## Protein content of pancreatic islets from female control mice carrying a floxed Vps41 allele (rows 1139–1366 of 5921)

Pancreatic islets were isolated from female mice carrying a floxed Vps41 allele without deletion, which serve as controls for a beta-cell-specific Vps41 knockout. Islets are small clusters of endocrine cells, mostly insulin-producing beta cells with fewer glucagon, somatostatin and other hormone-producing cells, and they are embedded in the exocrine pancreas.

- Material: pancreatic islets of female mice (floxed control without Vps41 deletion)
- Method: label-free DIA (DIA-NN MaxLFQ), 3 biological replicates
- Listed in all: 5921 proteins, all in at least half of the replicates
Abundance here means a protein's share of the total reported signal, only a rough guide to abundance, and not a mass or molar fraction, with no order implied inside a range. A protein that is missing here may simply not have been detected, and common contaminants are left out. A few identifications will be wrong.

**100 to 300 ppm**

| symbol | protein id | name |
| --- | --- | --- |
| Aak1 | Q3UHJ0 | AP2-associated protein kinase 1 |
| Abcd3 | P55096 | ATP-binding cassette sub-family D member 3 |
| Abhd16a | Q9Z1Q2 | Phosphatidylserine lipase ABHD16A |
| Acad12 | D3Z7X0 | Acyl-Coenzyme A dehydrogenase family, member 12 |
| Acad8 | Q9D7B6 | Isobutyryl-CoA dehydrogenase, mitochondrial |
| Acad9 | Q8JZN5 | Complex I assembly factor ACAD9, mitochondrial |
| Acadm | P45952 | Medium-chain specific acyl-CoA dehydrogenase, mitochondrial |
| Acads | Q07417 | Short-chain specific acyl-CoA dehydrogenase, mitochondrial |
| Afg3l2 | Q8JZQ2 | Mitochondrial inner membrane m-AAA protease component AFG3L2 |
| Aimp1 | P31230 | Aminoacyl tRNA synthase complex-interacting multifunctional protein 1 |
| Ak3 | Q9WTP7 | GTP:AMP phosphotransferase AK3, mitochondrial |
| Alg2 | Q9DBE8 | Alpha-1,3/1,6-mannosyltransferase ALG2 |
| Alyref | O08583 | THO complex subunit 4 |
| Ambp | Q07456 | Protein AMBP |
| Ankh | Q9JHZ2 | Mineralization regulator ANKH |
| Anxa11 | P97384 | Annexin A11 |
| Anxa2 | P07356 | Annexin A2 |
| Anxa3 | O35639 | Annexin A3 |
| Ap1g1 | P22892 | AP-1 complex subunit gamma-1 |
| Ap1s2 | Q9DB50 | AP-1 complex subunit sigma-2 |
| Ap2a1 | P17426 | AP-2 complex subunit alpha-1 |
| Api5 | O35841 | Apoptosis inhibitor 5 |
| Arfip1 | G5E8V9 | Arfaptin-1 |
| Arl8b | Q9CQW2 | ADP-ribosylation factor-like protein 8B |
| Arpin | Q9D0A3 | Arpin |
| Atp1b3 | P97370 | Sodium/potassium-transporting ATPase subunit beta-3 |
| Atp2b1 | G5E829 | Plasma membrane calcium-transporting ATPase 1 |
| Atp6v1d | P57746 | V-type proton ATPase subunit D |
| Babam1 | Q3UI43 | BRISC and BRCA1-A complex member 1 |
| Bcat2 | O35855 | Branched-chain-amino-acid aminotransferase, mitochondrial |
| Bcl2l13 | P59017 | Bcl-2-like protein 13 |
| Calb1 | P12658 | Calbindin |
| Camk2b | P28652 | Calcium/calmodulin-dependent protein kinase type II subunit beta |
| Capn2 | O08529 | Calpain-2 catalytic subunit |
| Cfl2 | P45591 | Cofilin-2 |
| Chmp5 | Q9D7S9 | Charged multivesicular body protein 5 |
| Clic4 | Q9QYB1 | Chloride intracellular channel protein 4 |
| Cltrn | Q9ESG4 | Collectrin |
| Cmpk2 | Q3U5Q7 | UMP-CMP kinase 2, mitochondrial |
| Cnpy3 | Q9DAU1 | Protein canopy homolog 3 |
| Coa3 | Q9D2R6 | Cytochrome c oxidase assembly factor 3 homolog, mitochondrial |
| Coasy | Q9DBL7 | Bifunctional coenzyme A synthase |
| Col6a1 | Q04857 | Collagen alpha-1(VI) chain |
| Cops6 | O88545 | COP9 signalosome complex subunit 6 |
| Cops7a | Q9CZ04 | COP9 signalosome complex subunit 7a |
| Cops8 | Q8VBV7 | COP9 signalosome complex subunit 8 |
| Coro1c | Q9WUM4 | Coronin-1C |
| Cpd | O89001 | Carboxypeptidase D |
| Cpn1 | Q9JJN5 | Carboxypeptidase N catalytic chain |
| Cpne3 | Q8BT60 | Copine-3 |
| Cpsf6 | Q6NVF9 | Cleavage and polyadenylation specificity factor subunit 6 |
| Crmp1 | P97427 | Dihydropyrimidinase-related protein 1 |
| Cryz | P47199 | Quinone oxidoreductase |
| Csnk2a1 | Q60737 | Casein kinase II subunit alpha |
| Ctnnb1 | Q02248 | Catenin beta-1 |
| Dctn3 | Q9Z0Y1 | Dynactin subunit 3 |
| Ddrgk1 | Q80WW9 | DDRGK domain-containing protein 1 |
| Dguok | Q9QX60 | Deoxyguanosine kinase, mitochondrial |
| Dhdh | Q9DBB8 | Trans-1,2-dihydrobenzene-1,2-diol dehydrogenase |
| Dhrs7 | Q9CXR1 | Dehydrogenase/reductase SDR family member 7 |
| Diablo | Q9JIQ3 | Diablo IAP-binding mitochondrial protein |
| Dnm1l | Q8K1M6 | Dynamin-1-like protein |
| Dnm3 | Q8BZ98 | Dynamin-3 |
| Dpp3 | Q99KK7 | Dipeptidyl peptidase 3 |
| Dpp4 | P28843 | Dipeptidyl peptidase 4 |
| Drap1 | Q9D6N5 | Dr1-associated corepressor |
| Dync1li1 | Q8R1Q8 | Cytoplasmic dynein 1 light intermediate chain 1 |
| Echdc2 | Q3TLP5 | Enoyl-CoA hydratase domain-containing protein 2, mitochondrial |
| Eftud2 | O08810 | 116 kDa U5 small nuclear ribonucleoprotein component |
| Eif3h | Q91WK2 | Eukaryotic translation initiation factor 3 subunit H |
| Eif3m | Q99JX4 | Eukaryotic translation initiation factor 3 subunit M |
| Eif4g1 | Q6NZJ6 | Eukaryotic translation initiation factor 4 gamma 1 |
| Eif5 | P59325 | Eukaryotic translation initiation factor 5 |
| Eif6 | O55135 | Eukaryotic translation initiation factor 6 |
| Elapor1 | A2AFS3 | Endosome/lysosome-associated apoptosis and autophagy regulator 1 |
| Eml2 | Q7TNG5 | Echinoderm microtubule-associated protein-like 2 |
| Epb41l3 | Q9WV92 | Band 4.1-like protein 3 |
| Fabp5 | Q05816 | Fatty acid-binding protein 5 |
| Farsa | Q8C0C7 | Phenylalanine--tRNA ligase alpha subunit |
| Fbxo2 | Q80UW2 | F-box only protein 2 |
| Fdps | Q920E5 | Farnesyl pyrophosphate synthase |
| Fech | P22315 | Ferrochelatase, mitochondrial |
| Fkbp5 | Q64378 | Peptidyl-prolyl cis-trans isomerase FKBP5 |
| Fubp3 | A2AJ72 | Far upstream element (FUSE)-binding protein 3 |
| Fxr1 | Q61584 | RNA-binding protein FXR1 |
| Gale | Q8R059 | UDP-glucose 4-epimerase |
| Galns | Q571E4 | N-acetylgalactosamine-6-sulfatase |
| Gbf1 | Q6DFZ1 | Golgi-specific brefeldin A-resistance guanine nucleotide exchange factor 1 |
| Gcat | O88986 | 2-amino-3-ketobutyrate coenzyme A ligase, mitochondrial |
| Gdap1 | O88741 | Ganglioside-induced differentiation-associated protein 1 |
| Gna11 | P21278 | Guanine nucleotide-binding protein subunit alpha-11 |
| Gnptg | Q6S5C2 | N-acetylglucosamine-1-phosphotransferase subunit gamma |
| Golgb1 | E9QAH1 | Golgi autoantigen, golgin subfamily b, macrogolgin 1 |
| Gosr1 | O88630 | Golgi SNAP receptor complex member 1 |
| Gpsm1 | Q6IR34 | G-protein-signaling modulator 1 |
| Grpel1 | Q99LP6 | GrpE protein homolog 1, mitochondrial |
| Gspt1 | Q8R050 | Eukaryotic peptide chain release factor GTP-binding subunit ERF3A |
| Hdhd2 | Q3UGR5 | Haloacid dehalogenase-like hydrolase domain-containing protein 2 |
| Hexb | P20060 | Beta-hexosaminidase subunit beta |
| Hint3 | Q9CPS6 | Adenosine 5'-monophosphoramidase HINT3 |
| Hmgb2 | P30681 | High mobility group protein B2 |
| Hnrnph3 | D3YWT1 | Heterogeneous nuclear ribonucleoprotein H3 |
| Hpcal1 | P62748 | Hippocalcin-like protein 1 |
| Hsbp1 | Q9CQZ1 | Heat shock factor-binding protein 1 |
| Hspa2 | P17156 | Heat shock-related 70 kDa protein 2 |
| Khdrbs3 | Q9R226 | KH domain-containing, RNA-binding, signal transduction-associated protein 3 |
| Lamtor1 | Q9CQ22 | Ragulator complex protein LAMTOR1 |
| Lamtor5 | Q9D1L9 | Ragulator complex protein LAMTOR5 |
| Larp1 | Q6ZQ58 | La-related protein 1 |
| Lcp1 | Q61233 | Plastin-2 |
| Ldha | P06151 | L-lactate dehydrogenase A chain |
| Lin7c | O88952 | Protein lin-7 homolog C |
| Lrpprc | Q6PB66 | Leucine-rich PPR motif-containing protein, mitochondrial |
| Lrrc47 | Q505F5 | Leucine-rich repeat-containing protein 47 |
| Lsm6 | P62313 | U6 snRNA-associated Sm-like protein LSm6 |
| Lsm7 | Q9CQQ8 | U6 snRNA-associated Sm-like protein LSm7 |
| Magt1 | Q9CQY5 | Dolichyl-diphosphooligosaccharide--protein glycosyltransferase subunit MAGT1 |
| Man1a1 | P45700 | Mannosyl-oligosaccharide 1,2-alpha-mannosidase IA |
| Mat1a | Q91X83 | S-adenosylmethionine synthase isoform type-1 |
| Me1 | P06801 | NADP-dependent malic enzyme |
| Msln | Q61468 | Mesothelin |
| Msn | P26041 | Moesin |
| Necap1 | Q9CR95 | Adaptin ear-binding coat-associated protein 1 |
| Nenf | Q9CQ45 | Neudesin |
| Nit1 | Q8VDK1 | Deaminated glutathione amidase |
| Nudc | O35685 | Nuclear migration protein nudC |
| Nudt3 | Q9JI46 | Diphosphoinositol polyphosphate phosphohydrolase 1 |
| Numa1 | E9Q7G0 | Nuclear mitotic apparatus protein 1 |
| Opa1 | P58281 | Dynamin-like GTPase OPA1, mitochondrial |
| Oxct1 | Q9D0K2 | Succinyl-CoA:3-ketoacid coenzyme A transferase 1, mitochondrial |
| Oxsr1 | Q6P9R2 | Serine/threonine-protein kinase OSR1 |
| Pafah1b1 | P63005 | Platelet-activating factor acetylhydrolase IB subunit beta |
| Pafah1b3 | Q61205 | Platelet-activating factor acetylhydrolase IB subunit alpha1 |
| Pak2 | Q8CIN4 | Serine/threonine-protein kinase PAK 2 |
| Pcna | P17918 | Proliferating cell nuclear antigen |
| Pdcd4 | Q61823 | Programmed cell death protein 4 |
| Pdcd6 | P12815 | Programmed cell death protein 6 |
| Pfdn4 | E9Q6U4 | Prefoldin subunit 4 |
| Pfdn6 | Q03958 | Prefoldin subunit 6 |
| Pfn2 | Q9JJV2 | Profilin-2 |
| Phgdh | Q61753 | D-3-phosphoglycerate dehydrogenase |
| Phyhip | Q8K0S0 | Phytanoyl-CoA hydroxylase-interacting protein |
| Pitrm1 | Q8K411 | Presequence protease, mitochondrial |
| Pld3 | O35405 | 5'-3' exonuclease PLD3 |
| Pmpcb | Q9CXT8 | Mitochondrial-processing peptidase subunit beta |
| Pnliprp1 | Q5BKQ4 | Inactive pancreatic lipase-related protein 1 |
| Pon3 | Q62087 | Serum paraoxonase/lactonase 3 |
| Ppa2 | Q91VM9 | Inorganic pyrophosphatase 2, mitochondrial |
| Ppme1 | Q8BVQ5 | Protein phosphatase methylesterase 1 |
| Ppp1r7 | Q3UM45 | Protein phosphatase 1 regulatory subunit 7 |
| Prkaa1 | Q5EG47 | 5'-AMP-activated protein kinase catalytic subunit alpha-1 |
| Psmb3 | Q9R1P1 | Proteasome subunit beta type-3 |
| Psmd14 | O35593 | 26S proteasome non-ATPase regulatory subunit 14 |
| Psmd3 | P14685 | 26S proteasome non-ATPase regulatory subunit 3 |
| Psmd5 | Q8BJY1 | 26S proteasome non-ATPase regulatory subunit 5 |
| Puf60 | Q3UEB3 | Poly(U)-binding-splicing factor PUF60 |
| QNG1 | G3X8U3 | Queuosine 5'-phosphate N-glycosylase/hydrolase |
| Rab21 | P35282 | Ras-related protein Rab-21 |
| Rab5b | P61021 | Ras-related protein Rab-5B |
| Rabif | Q91X96 | Guanine nucleotide exchange factor MSS4 |
| Raly | Q64012 | RNA-binding protein Raly |
| Rap1gap2 | Q5SVL6 | Rap1 GTPase-activating protein 2 |
| Rbm3 | O89086 | RNA-binding protein 3 |
| Rdx | P26043 | Radixin |
| Reg1 | P43137 | Lithostathine-1 |
| Rida | P52760 | 2-iminobutanoate/2-iminopropanoate deaminase |
| Rmdn1 | Q9DCV4 | Regulator of microtubule dynamics protein 1 |
| Rnase1 | P00683 | Ribonuclease pancreatic |
| Rpl34 | Q9D1R9 | Large ribosomal subunit protein eL34 |
| RTRAF | Q9CQE8 | RNA transcription, translation and transport factor protein |
| S100a6 | P14069 | Protein S100-A6 |
| Sec16a | E9QAT4 | Protein transport protein Sec16A |
| Selenom | Q8VHC3 | Selenoprotein M |
| Septin2 | P42208 | Septin-2 |
| Sf3b1 | Q99NB9 | Splicing factor 3B subunit 1 |
| Sf3b3 | Q921M3 | Splicing factor 3B subunit 3 |
| Sgsm1 | Q8BPQ7 | Small G protein signaling modulator 1 |
| Sgta | Q8BJU0 | Small glutamine-rich tetratricopeptide repeat-containing protein alpha |
| Shmt2 | Q9CZN7 | Serine hydroxymethyltransferase, mitochondrial |
| Slc25a22 | Q9D6M3 | Mitochondrial glutamate carrier 1 |
| Slc38a10 | Q5I012 | Solute carrier family 38 member 10 |
| Slc7a2 | P18581 | Cationic amino acid transporter 2 |
| Slc7a5 | Q9Z127 | Large neutral amino acids transporter small subunit 1 |
| Smarcc1/Smarcc2 | P97496 | SWI/SNF complex subunit SMARCC1 |
| Snrnp70 | Q62376 | U1 small nuclear ribonucleoprotein 70 kDa |
| Snrpa | Q62189 | U1 small nuclear ribonucleoprotein A |
| Snrpa1 | P57784 | U2 small nuclear ribonucleoprotein A' |
| Snrpc | Q62241 | U1 small nuclear ribonucleoprotein C |
| Snx3 | O70492 | Sorting nexin-3 |
| Snx5 | Q9D8U8 | Sorting nexin-5 |
| Spcs3 | Q6ZWQ7 | Signal peptidase complex subunit 3 |
| Srp14 | P16254 | Signal recognition particle 14 kDa protein |
| Ssbp1 | Q9CYR0 | Single-stranded DNA-binding protein, mitochondrial |
| Strap | Q9Z1Z2 | Serine-threonine kinase receptor-associated protein |
| Stt3b | Q3TDQ1 | Dolichyl-diphosphooligosaccharide--protein glycosyltransferase subunit STT3B |
| Stxbp5 | Q8K400 | Syntaxin-binding protein 5 |
| Suox | Q8R086 | Sulfite oxidase, mitochondrial |
| Sv2a | Q9JIS5 | Synaptic vesicle glycoprotein 2A |
| Tbca | P48428 | Tubulin-specific chaperone A |
| Tceal5 | Q8CCT4 | Transcription elongation factor A protein-like 5 |
| Tfam | P40630 | Transcription factor A, mitochondrial |
| Thop1 | Q8C1A5 | Thimet oligopeptidase |
| Tial1 | P70318 | Nucleolysin TIAR |
| Timm9 | Q9WV98 | Mitochondrial import inner membrane translocase subunit Tim9 |
| Tmed3 | Q78IS1 | Transmembrane emp24 domain-containing protein 3 |
| Tmem11 | Q8BK08 | Transmembrane protein 11, mitochondrial |
| Tmod2 | Q9JKK7 | Tropomodulin-2 |
| Tmx4 | Q8C0L0 | Thioredoxin-related transmembrane protein 4 |
| Tomm22 | Q9CPQ3 | Mitochondrial import receptor subunit TOM22 homolog |
| Top1 | Q04750 | DNA topoisomerase 1 |
| Tor1aip1 | Q921T2 | Torsin-1A-interacting protein 1 |
| Trappc3 | O55013 | Trafficking protein particle complex subunit 3 |
| Trmt112 | Q9DCG9 | Multifunctional methyltransferase subunit TRM112-like protein |
| Tspan13 | Q9D8C2 | Tetraspanin-13 |
| Tsr2 | Q8C8T8 | Pre-rRNA-processing protein TSR2 homolog |
| Tubb4a | Q9D6F9 | Tubulin beta-4A chain |
| Ube2i | P63280 | SUMO-conjugating enzyme UBC9 |
| Ube2k | P61087 | Ubiquitin-conjugating enzyme E2 K |
| Ube2m | P61082 | NEDD8-conjugating enzyme Ubc12 |
| Uchl3 | Q9JKB1 | Ubiquitin carboxyl-terminal hydrolase isozyme L3 |
| Ufd1 | P70362 | Ubiquitin recognition factor in ER-associated degradation protein 1 |
| Ugt1a9/Ugt1a6 | Q62452 | UDP-glucuronosyltransferase 1A9 |
| Upf1 | Q9EPU0 | Regulator of nonsense transcripts 1 |
| Vcl | Q64727 | Vinculin |
| Vmac | Q8BP01 | Vimentin-type intermediate filament-associated coiled-coil protein |
| Vwa5a | Q99KC8 | von Willebrand factor A domain-containing protein 5A |
| Wbp2 | P97765 | WW domain-binding protein 2 |
| Znf207 | Q9JMD0 | BUB3-interacting and GLEBS motif-containing protein ZNF207 |